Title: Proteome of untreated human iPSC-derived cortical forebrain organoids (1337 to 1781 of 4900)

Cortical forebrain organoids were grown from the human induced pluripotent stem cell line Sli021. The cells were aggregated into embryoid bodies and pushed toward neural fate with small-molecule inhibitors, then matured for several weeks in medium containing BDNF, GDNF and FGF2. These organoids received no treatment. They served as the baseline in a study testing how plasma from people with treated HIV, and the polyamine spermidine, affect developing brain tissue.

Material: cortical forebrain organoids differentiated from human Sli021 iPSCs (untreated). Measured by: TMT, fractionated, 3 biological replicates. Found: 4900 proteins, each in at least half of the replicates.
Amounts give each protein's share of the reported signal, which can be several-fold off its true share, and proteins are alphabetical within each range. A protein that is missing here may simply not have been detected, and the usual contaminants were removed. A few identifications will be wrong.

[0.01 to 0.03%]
- ABHD16A, Phosphatidylserine lipase ABHD16A
- ABI2, Abl interactor 2
- ACADM, Medium-chain specific acyl-CoA dehydrogenase, mitochondrial
- ACBD3, Golgi resident protein GCP60
- ACOT13, Acyl-coenzyme A thioesterase 13
- ACTL6A, Actin-like protein 6A
- ACTL6B, Actin-like protein 6B
- ADGRG1, Adhesion G-protein coupled receptor G1
- ADO, 2-aminoethanethiol dioxygenase
- ADSL, Adenylosuccinate lyase
- ADSS2, Adenylosuccinate synthetase isozyme 2
- AGK, Acylglycerol kinase, mitochondrial
- AGO1, Protein argonaute-1
- AHCYL1, S-adenosylhomocysteine hydrolase-like protein 1
- AIP, AH receptor-interacting protein
- AK2, Adenylate kinase 2, mitochondrial
- AKAP9, A-kinase anchor protein 9
- ALDH18A1, Delta-1-pyrroline-5-carboxylate synthase
- ALDH1L1, Cytosolic 10-formyltetrahydrofolate dehydrogenase
- ALDH3A2, Aldehyde dehydrogenase family 3 member A2
- ANK3, Ankyrin-3
- AP3D1, AP-3 complex subunit delta-1
- APLP2, Amyloid beta precursor like protein 2
- ARHGEF2, Rho guanine nucleotide exchange factor 2
- ARHGEF7, Rho guanine nucleotide exchange factor 7
- ARL8B, ADP-ribosylation factor-like protein 8B
- ARMCX3, Armadillo repeat-containing X-linked protein 3
- ARMT1, Damage-control phosphatase ARMT1
- ARPC5, Actin-related protein 2/3 complex subunit 5
- ARSA, Arylsulfatase A
- ATG3, Ubiquitin-like-conjugating enzyme ATG3
- ATOX1, Copper transport protein ATOX1
- ATP13A1, Endoplasmic reticulum transmembrane helix translocase
- ATP5F1D, ATP synthase F(1) complex subunit delta, mitochondrial
- ATP5F1E, ATP synthase F(1) complex subunit epsilon, mitochondrial
- ATP5ME, ATP synthase F(0) complex subunit e, mitochondrial
- ATP5MK, ATP synthase F(0) complex subunit k, mitochondrial
- ATP5PF, ATP synthase peripheral stalk subunit F6, mitochondrial
- ATP6AP2, Renin receptor
- ATP6V1D, V-type proton ATPase subunit D
- ATP8A1, Phospholipid-transporting ATPase IA
- B3GLCT, Beta-1,3-glucosyltransferase
- BAIAP2, BAR/IMD domain-containing adapter protein 2
- BAZ1B, Tyrosine-protein kinase BAZ1B
- BCAN, Brevican core protein
- BCAS2, Pre-mRNA-splicing factor SPF27
- BCAT1, Branched-chain-amino-acid aminotransferase, cytosolic
- BDH2, Dehydrogenase/reductase SDR family member 6
- BLVRB, Flavin reductase (NADPH)
- BPNT1, 3'(2'),5'-bisphosphate nucleotidase 1
- C19orf53, Leydig cell tumor 10 kDa protein homolog
- CA14, Carbonic anhydrase 14
- CADM1, Cell adhesion molecule 1
- CARHSP1, Calcium-regulated heat-stable protein 1
- CARM1, Histone-arginine methyltransferase CARM1
- CARS2, Probable cysteine--tRNA ligase, mitochondrial
- CCDC124, Coiled-coil domain-containing protein 124
- CCDC88A, Girdin
- CCS, Copper chaperone for superoxide dismutase
- CDC42EP4, Cdc42 effector protein 4
- CDC5L, Cell division cycle 5-like protein
- CDH2, Cadherin-2
- CDK5RAP3, CDK5 regulatory subunit-associated protein 3
- CELF1, CUGBP Elav-like family member 1
- CENPV, Centromere protein V
- CFH, Complement factor H
- CHERP, Calcium homeostasis endoplasmic reticulum protein
- CHMP5, Charged multivesicular body protein 5
- CHP1, Calcineurin B homologous protein 1
- CHTOP, Chromatin target of PRMT1 protein
- CIAPIN1, Anamorsin
- CIRBP, Cold-inducible RNA-binding protein
- CLCN6, H(+)/Cl(-) exchange transporter 6
- CMPK1, UMP-CMP kinase
- CNPY3, Protein canopy homolog 3
- CNTNAP1, Contactin-associated protein 1
- COASY, Bifunctional coenzyme A synthase
- COLGALT1, Procollagen galactosyltransferase 1
- COMT, Catechol O-methyltransferase
- COPG2, Coatomer subunit gamma-2
- CORO7, Coronin-7
- CPNE2, Copine-2
- CPSF7, Cleavage and polyadenylation specificity factor subunit 7
- CRYZ, Quinone oxidoreductase
- CSK, Tyrosine-protein kinase CSK
- CSTB, Cystatin-B
- CTBP1, C-terminal-binding protein 1
- CTNNBL1, Beta-catenin-like protein 1
- CUL1, Cullin-1
- CUTA, Protein CutA
- CYFIP1, Cytoplasmic FMR1-interacting protein 1
- CYRIB, CYFIP-related Rac1 interactor B
- DAG1, Dystroglycan 1
- DCAKD, Dephospho-CoA kinase domain-containing protein
- DCTN3, Dynactin subunit 3
- DDR1, Epithelial discoidin domain-containing receptor 1
- DDT, D-dopachrome decarboxylase
- DDX21, Nucleolar RNA helicase 2
- DDX42, ATP-dependent RNA helicase DDX42
- DFFA, DNA fragmentation factor subunit alpha
- DHRS7, Dehydrogenase/reductase SDR family member 7
- DLGAP4, Disks large-associated protein 4
- DNAJB11, DnaJ homolog subfamily B member 11
- DNAJC7, DnaJ homolog subfamily C member 7
- DNAJC8, DnaJ homolog subfamily C member 8
- DNM3, Dynamin-3
- DPP6, A-type potassium channel modulatory protein DPP6
- DRG1, Developmentally-regulated GTP-binding protein 1
- EDIL3, EGF-like repeat and discoidin I-like domain-containing protein 3
- EIF1AX, Eukaryotic translation initiation factor 1A, X-chromosomal
- EIF2B1, Translation initiation factor eIF2B subunit alpha
- EIF3D, Eukaryotic translation initiation factor 3 subunit D
- EIF3J, Eukaryotic translation initiation factor 3 subunit J
- EIF3M, Eukaryotic translation initiation factor 3 subunit M
- EIF4A2, Eukaryotic initiation factor 4A-II
- EIF4E, Eukaryotic translation initiation factor 4E
- ELAVL3, ELAV-like protein 3
- EMC1, ER membrane protein complex subunit 1
- EMD, Emerin
- EPN1, Epsin-1
- ERC1, ELKS/Rab6-interacting/CAST family member 1
- ERGIC1, Endoplasmic reticulum-Golgi intermediate compartment protein 1
- ESYT1, Extended synaptotagmin-1
- EWSR1, RNA-binding protein EWS
- EXOC1, Exocyst complex component 1
- EXOC2, Exocyst complex component 2
- EXOC5, Exocyst complex component 5
- EXOC6B, Exocyst complex component 6B
- FAHD1, Oxaloacetate tautomerase FAHD1, mitochondrial
- FAHD2A, Oxaloacetate tautomerase FAHD2A, mitochondrial
- FAM162A, Protein FAM162A
- FAM169A, Soluble lamin-associated protein of 75 kDa
- FAM3C, Protein FAM3C
- FARP1, FERM, ARHGEF and pleckstrin domain-containing protein 1
- FAU, Ubiquitin-like FUBI-ribosomal protein eS30 fusion protein
- FDFT1, Squalene synthase
- FKBP8, Peptidyl-prolyl cis-trans isomerase FKBP8
- FLII, Protein flightless-1 homolog
- FMNL2, Formin-like protein 2
- FMR1, Fragile X messenger ribonucleoprotein 1
- FN3K, Fructosamine-3-kinase
- FSD1L, FSD1-like protein
- FTO, Alpha-ketoglutarate-dependent dioxygenase FTO
- FXR1, RNA-binding protein FXR1
- FXR2, RNA-binding protein FXR2
- FYN, Tyrosine-protein kinase Fyn
- GABARAPL2, Gamma-aminobutyric acid receptor-associated protein-like 2
- GALK1, Galactokinase
- GALNT2, Polypeptide N-acetylgalactosaminyltransferase 2
- GAPVD1, GTPase-activating protein and VPS9 domain-containing protein 1
- GCSH, Glycine cleavage system H protein, mitochondrial
- GDAP1L1, Ganglioside-induced differentiation-associated protein 1-like 1
- GET3, ATPase GET3
- GLB1, Beta-galactosidase
- GLRX3, Glutaredoxin-3
- GLS, Glutaminase kidney isoform, mitochondrial
- GLYR1, Cytokine-like nuclear factor N-PAC
- GMFB, Glia maturation factor beta
- GNA11, Guanine nucleotide-binding protein subunit alpha-11
- GNA13, Guanine nucleotide-binding protein subunit alpha-13
- GNB2, Guanine nucleotide-binding protein G(I)/G(S)/G(T) subunit beta-2
- GOLGA2, Golgin subfamily A member 2
- GOLGA3, Golgin subfamily A member 3
- GOLGB1, Golgin subfamily B member 1
- GOLM1, Golgi membrane protein 1
- GORASP2, Golgi reassembly-stacking protein 2
- GPC1, Glypican-1
- GPC2, Glypican-2
- GPD1L, Glycerol-3-phosphate dehydrogenase 1-like protein
- GPM6A, Neuronal membrane glycoprotein M6-a
- GPX1, Glutathione peroxidase 1
- GSK3A, Glycogen synthase kinase-3 alpha
- GSTO1, Glutathione S-transferase omega-1
- H1-3, Histone H1.3
- H2AC21, Histone H2A type 2-B
- HARS2, Histidine--tRNA ligase, mitochondrial
- HDHD2, Haloacid dehalogenase-like hydrolase domain-containing protein 2
- HEXA, Beta-hexosaminidase subunit alpha
- HIBADH, 3-hydroxyisobutyrate dehydrogenase, mitochondrial
- HINT2, Adenosine 5'-monophosphoramidase HINT2
- HIP1, Huntingtin-interacting protein 1
- HMGA1, High mobility group protein HMG-I/HMG-Y
- HMOX2, Heme oxygenase 2
- HSPA13, Heat shock 70 kDa protein 13
- IDH3B, Isocitrate dehydrogenase [NAD] subunit beta, mitochondrial
- IK, Protein Red
- IMPA1, Inositol monophosphatase 1
- ITFG1, T-cell immunomodulatory protein
- KCTD12, BTB/POZ domain-containing protein KCTD12
- KDM1A, Lysine-specific histone demethylase 1A
- KGD4, Alpha-ketoglutarate dehydrogenase component 4
- KIDINS220, Kinase D-interacting substrate of 220 kDa
- KIF3A, Kinesin-like protein KIF3A
- KLC4, Kinesin light chain 4
- KPNA6, Importin subunit alpha-7
- LARS2, Leucine--tRNA ligase, mitochondrial
- LEMD2, LEM domain-containing protein 2
- LIG3, DNA ligase 3
- LIMA1, LIM domain and actin-binding protein 1
- LIMCH1, LIM and calponin homology domains-containing protein 1
- LRRC57, Leucine-rich repeat-containing protein 57
- LRSAM1, E3 ubiquitin-protein ligase LRSAM1
- LSM6, U6 snRNA-associated Sm-like protein LSm6
- LYPLAL1, Lysophospholipase-like protein 1
- LZIC, Protein LZIC
- MAGT1, Dolichyl-diphosphooligosaccharide--protein glycosyltransferase subunit MAGT1
- MAP1LC3A, Microtubule-associated protein 1 light chain 3 alpha
- MAP1S, Microtubule-associated protein 1S
- MAP2K6, Dual specificity mitogen-activated protein kinase kinase 6
- MAP6, Microtubule-associated protein 6
- MAP7D1, MAP7 domain-containing protein 1
- MAPK4, Mitogen-activated protein kinase 4
- MAPK8IP3, C-Jun-amino-terminal kinase-interacting protein 3
- MCM3, DNA replication licensing factor MCM3
- MCM7, DNA replication licensing factor MCM7
- METAP2, Methionine aminopeptidase 2
- MFN2, Mitofusin-2
- MIF, Macrophage migration inhibitory factor
- MON2, Protein MON2 homolog
- MPI, Mannose-6-phosphate isomerase
- MRPL12, Large ribosomal subunit protein bL12m
- MTA1, Metastasis-associated protein MTA1
- MTA2, Metastasis-associated protein MTA2
- MTDH, Protein LYRIC
- MTOR, Serine/threonine-protein kinase mTOR
- MTPN, Myotrophin
- MYBBP1A, Myb-binding protein 1A
- MYG1, MYG1 exonuclease
- MYL12B, Myosin regulatory light chain 12B
- NAA50, N-alpha-acetyltransferase 50
- NAGA, Alpha-N-acetylgalactosaminidase
- NAGLU, Alpha-N-acetylglucosaminidase
- NCAN, Neurocan core protein
- NCBP1, Nuclear cap-binding protein subunit 1
- NCOA5, Nuclear receptor coactivator 5
- NDRG2, Protein NDRG2
- NDUFA10, NADH dehydrogenase [ubiquinone] 1 alpha subcomplex subunit 10, mitochondrial
- NDUFA13, NADH dehydrogenase [ubiquinone] 1 alpha subcomplex subunit 13
- NDUFA4, Cytochrome c oxidase subunit NDUFA4
- NDUFA6, NADH dehydrogenase [ubiquinone] 1 alpha subcomplex subunit 6
- NDUFA8, NADH dehydrogenase [ubiquinone] 1 alpha subcomplex subunit 8
- NDUFAB1, Acyl carrier protein, mitochondrial
- NDUFAF4, NADH dehydrogenase [ubiquinone] 1 alpha subcomplex assembly factor 4
- NDUFB10, NADH dehydrogenase [ubiquinone] 1 beta subcomplex subunit 10
- NDUFB9, NADH dehydrogenase [ubiquinone] 1 beta subcomplex subunit 9
- NDUFS6, NADH dehydrogenase [ubiquinone] iron-sulfur protein 6, mitochondrial
- NDUFS8, NADH dehydrogenase [ubiquinone] iron-sulfur protein 8, mitochondrial
- NECTIN2, Nectin-2
- NEDD8, Ubiquitin-like protein NEDD8
- NEGR1, Neuronal growth regulator 1
- NME1, Nucleoside diphosphate kinase A
- NMT1, Glycylpeptide N-tetradecanoyltransferase 1
- NPLOC4, Nuclear protein localization protein 4 homolog
- NSDHL, Sterol-4-alpha-carboxylate 3-dehydrogenase, decarboxylating
- NT5DC2, 5'-nucleotidase domain-containing protein 2
- NUCB2, Nucleobindin-2
- NUDT9, ADP-ribose pyrophosphatase, mitochondrial
- NUP107, Nuclear pore complex protein Nup107
- NUP133, Nuclear pore complex protein Nup133
- NUP155, Nuclear pore complex protein Nup155
- NUTF2, Nuclear transport factor 2
- NXN, Nucleoredoxin
- OGT, UDP-N-acetylglucosamine--peptide N-acetylglucosaminyltransferase 110 kDa subunit
- OSBP, Oxysterol-binding protein 1
- OSBPL8, Oxysterol-binding protein-related protein 8
- OXSR1, Serine/threonine-protein kinase OSR1
- PABPN1, Polyadenylate-binding protein 2
- PAK3, Serine/threonine-protein kinase PAK 3
- PAM16, Mitochondrial import inner membrane translocase subunit TIM16
- PBDC1, Protein PBDC1
- PCCB, Propionyl-CoA carboxylase beta chain, mitochondrial
- PCNP, PEST proteolytic signal-containing nuclear protein
- PCYT2, Ethanolamine-phosphate cytidylyltransferase
- PDIA5, Protein disulfide-isomerase A5
- PDXP, Chronophin
- PEPD, Xaa-Pro dipeptidase
- PGAM5, Serine/threonine-protein phosphatase PGAM5, mitochondrial
- PGM2, Phosphopentomutase
- PHF5A, PHD finger-like domain-containing protein 5A
- PIGS, GPI-anchor transamidase component PIGS
- PITPNB, Phosphatidylinositol transfer protein beta isoform
- PLAA, Phospholipase A-2-activating protein
- PLCB1, 1-phosphatidylinositol 4,5-bisphosphate phosphodiesterase beta-1
- PLD3, 5'-3' exonuclease PLD3
- PLOD1, Procollagen-lysine,2-oxoglutarate 5-dioxygenase 1
- PLOD3, Multifunctional procollagen lysine hydroxylase and glycosyltransferase LH3
- PMPCA, Mitochondrial-processing peptidase subunit alpha
- POFUT1, GDP-fucose protein O-fucosyltransferase 1
- POGLUT1, Protein O-glucosyltransferase 1
- POLDIP3, Polymerase delta-interacting protein 3
- POLR2A, DNA-directed RNA polymerase II subunit RPB1
- POU3F2, POU domain, class 3, transcription factor 2
- PPID, Peptidyl-prolyl cis-trans isomerase D
- PPM1A, Protein phosphatase 1A
- PPM1B, Protein phosphatase 1B
- PPME1, Protein phosphatase methylesterase 1
- PPP1R21, Protein phosphatase 1 regulatory subunit 21
- PPP2R2A, Serine/threonine-protein phosphatase 2A 55 kDa regulatory subunit B alpha isoform
- PPP2R5E, Serine/threonine-protein phosphatase 2A 56 kDa regulatory subunit epsilon isoform
- PPP3CA, Protein phosphatase 3 catalytic subunit alpha
- PRAF2, PRA1 family protein 2
- PREPL, Prolyl endopeptidase-like
- PREX1, Phosphatidylinositol 3,4,5-trisphosphate-dependent Rac exchanger 1 protein
- PRKCB, Protein kinase C beta type
- PRMT1, Protein arginine N-methyltransferase 1
- PRP4K, Serine/threonine-protein kinase PRP4 homolog
- PRPF3, U4/U6 small nuclear ribonucleoprotein Prp3
- PRPSAP1, Phosphoribosyl pyrophosphate synthase-associated protein 1
- PSMB3, Proteasome subunit beta type-3
- PSMB6, Proteasome subunit beta type-6
- PSMD9, 26S proteasome non-ATPase regulatory subunit 9
- PSME3, Proteasome activator complex subunit 3
- PTK7, Inactive tyrosine-protein kinase 7
- PTMS, Parathymosin
- PTN, Pleiotrophin
- PTPN23, Tyrosine-protein phosphatase non-receptor type 23
- RAB2B, Ras-related protein Rab-2B
- RAB39B, Ras-related protein Rab-39B
- RAB3A, Ras-related protein Rab-3A
- RAB5B, Ras-related protein Rab-5B
- RAB6B, Ras-related protein Rab-6B
- RAB8B, Ras-related protein Rab-8B
- RABGGTA, Geranylgeranyl transferase type-2 subunit alpha
- RAD50, DNA repair protein RAD50
- RALB, Ras-related protein Ral-B
- RALGAPB, Ral GTPase-activating protein subunit beta
- RAP1B, Ras-related protein Rap-1b
- RBFOX1, RNA binding protein fox-1 homolog 1
- RBM26, RNA-binding protein 26
- RDH11, Retinol dehydrogenase 11
- REEP5, Receptor expression-enhancing protein 5
- RIDA, 2-iminobutanoate/2-iminopropanoate deaminase
- RNPEP, Aminopeptidase B
- ROBO2, Roundabout homolog 2
- ROCK2, Rho-associated protein kinase 2
- RP2, Protein XRP2
- RPL27A, Large ribosomal subunit protein uL15
- RPL35, Large ribosomal subunit protein uL29
- RPL37A, Large ribosomal subunit protein eL43
- RPRD1B, Regulation of nuclear pre-mRNA domain-containing protein 1B
- RPS27A, Ubiquitin-ribosomal protein eS31 fusion protein
- RRM1, Ribonucleoside-diphosphate reductase large subunit
- RUSF1, RUS family member 1
- S100A11, Protein S100-A11
- S100A13, Protein S100-A13
- SAR1A, Small COPII coat GTPase SAR1A
- SARNP, SAP domain-containing ribonucleoprotein
- SCAMP1, Secretory carrier-associated membrane protein 1
- SDF2, Stromal cell-derived factor 2
- SEC13, Protein SEC13 homolog
- SEC62, Translocation protein SEC62
- SEC63, Translocation protein SEC63 homolog
- SEPTIN8, Septin-8
- SERPINB6, Serpin B6
- SH3BGRL, Adapter SH3BGRL
- SH3BGRL3, SH3 domain-binding glutamic acid-rich-like protein 3
- SIRT2, NAD-dependent protein deacetylase sirtuin-2
- SKIC3, Superkiller complex protein 3
- SKIC8, Superkiller complex protein 8
- SLC2A1, Solute carrier family 2, facilitated glucose transporter member 1
- SMU1, WD40 repeat-containing protein SMU1
- SNCA, Alpha-synuclein
- SNCB, Beta-synuclein
- SNRNP40, U5 small nuclear ribonucleoprotein 40 kDa protein
- SNRPD3, Small nuclear ribonucleoprotein Sm D3
- SNRPF, Small nuclear ribonucleoprotein F
- SNRPG, Small nuclear ribonucleoprotein G
- SNX4, Sorting nexin-4
- SNX5, Sorting nexin-5
- SOD2, Superoxide dismutase [Mn], mitochondrial
- SORD, Sorbitol dehydrogenase
- SPARC, SPARC
- SPON1, Spondin-1
- SRR, Serine racemase
- SRSF2, Serine/arginine-rich splicing factor 2
- SRSF5, Serine/arginine-rich splicing factor 5
- STAT1, Signal transducer and activator of transcription 1-alpha/beta
- STAT3, Signal transducer and activator of transcription 3
- STAU1, Double-stranded RNA-binding protein Staufen homolog 1
- STMN2, Stathmin-2
- STRBP, Spermatid perinuclear RNA-binding protein
- STT3B, Dolichyl-diphosphooligosaccharide--protein glycosyltransferase subunit STT3B
- STUB1, E3 ubiquitin-protein ligase CHIP
- STX7, Syntaxin-7
- SUGT1, Protein SGT1 homolog
- SULF2, Extracellular sulfatase Sulf-2
- SUN1, SUN domain-containing protein 1
- SUPT5H, Transcription elongation factor SPT5
- SYAP1, Synapse-associated protein 1
- SYMPK, Symplekin
- SYNM, Synemin
- SYT1, Synaptotagmin-1
- TBC1D15, TBC1 domain family member 15
- TBC1D24, TBC1 domain family member 24
- TBCE, Tubulin-specific chaperone E
- TCEA1, Transcription elongation factor A protein 1
- TCEAL5, Transcription elongation factor A protein-like 5
- TERF2IP, Telomeric repeat-binding factor 2-interacting protein 1
- TIMM44, Mitochondrial import inner membrane translocase subunit TIM44
- TMA7, Translation machinery-associated protein 7
- TMED7, Transmembrane emp24 domain-containing protein 7
- TMEM43, Transmembrane protein 43
- TMEM63B, Mechanosensitive cation channel TMEM63B
- TMEM65, Transmembrane protein 65
- TMOD2, Tropomodulin-2
- TMX3, Protein disulfide-isomerase TMX3
- TNKS1BP1, 182 kDa tankyrase-1-binding protein
- TNPO3, Transportin-3
- TOR1AIP1, Torsin-1A-interacting protein 1
- TPM1, Tropomyosin alpha-1 chain
- TRA2A, Transformer-2 protein homolog alpha
- TRAPPC3, Trafficking protein particle complex subunit 3
- TRIO, Triple functional domain protein
- TSC22D3, TSC22 domain family protein 3
- TSG101, Tumor susceptibility gene 101 protein
- TTLL12, Tubulin--tyrosine ligase-like protein 12
- TUBB4B, Tubulin beta-4B chain
- TXNDC12, Thioredoxin domain-containing protein 12
- TXNL1, Thioredoxin-like protein 1
- U2AF2, Splicing factor U2AF 65 kDa subunit
- U2SURP, U2 snRNP-associated SURP motif-containing protein
- UBA3, NEDD8-activating enzyme E1 catalytic subunit
- UBAP2L, Ubiquitin-associated protein 2-like
- UBE2V2, Ubiquitin-conjugating enzyme E2 variant 2
- UBE4A, Ubiquitin conjugation factor E4 A
- UBL4A, Ubiquitin-like protein 4A
- UBXN7, UBX domain-containing protein 7
- UCHL3, Ubiquitin carboxyl-terminal hydrolase isozyme L3
- UCHL5, Ubiquitin carboxyl-terminal hydrolase isozyme L5
- UFL1, E3 UFM1-protein ligase 1
- UGDH, UDP-glucose 6-dehydrogenase
- UQCRQ, Cytochrome b-c1 complex subunit 8
- UROD, Uroporphyrinogen decarboxylase
- USP10, Ubiquitin carboxyl-terminal hydrolase 10
- USP39, Ubiquitin carboxyl-terminal hydrolase 39
- VCAN, Versican core protein
- VPS18, Vacuolar protein sorting-associated protein 18 homolog
- VPS29, Vacuolar protein sorting-associated protein 29
- VPS4A, Vacuolar protein sorting-associated protein 4A
- VTA1, Vacuolar protein sorting-associated protein VTA1 homolog
- WDR44, WD repeat-containing protein 44
- WDR7, WD repeat-containing protein 7
- XPOT, Exportin-T
- YKT6, Synaptobrevin homolog YKT6
- YTHDC1, YTH domain-containing protein 1